**Caenorhabditis elegans Transmembrane protein 98 (CELE_K10C3.4)**

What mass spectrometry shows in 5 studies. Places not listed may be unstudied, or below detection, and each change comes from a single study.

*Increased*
UV-B (60 mJ/cm2, 6 h) vs mock treatment, in whole L1 larvae of Caenorhabditis elegans (wild type N2): 1.6-fold (n=5)
day 6 vs day 0, wild type, in insoluble protein aggregates from Caenorhabditis elegans: 14-fold (n=3)
ufd-3 mutant vs wild type, in whole Caenorhabditis elegans worms: 2.7-fold (n=3)
ncl-1 RNAi vs control RNAi at adult day 2, in whole adult Caenorhabditis elegans worms fed E. coli HT115: 9-fold (n=5)
ncl-1 RNAi vs control RNAi at adult day 6, in whole adult Caenorhabditis elegans worms fed E. coli HT115: 2-fold (n=5)
adult day 12 vs adult day 2, both control RNAi, in whole adult Caenorhabditis elegans worms fed E. coli HT115: 18-fold (n=5)

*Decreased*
added Sip1 vs no added chaperone, in insoluble fraction of lysate from non-synchronized hsp-17 deletion Caenorhabditis elegans heated at 37 °C: 1.8-fold (n=4)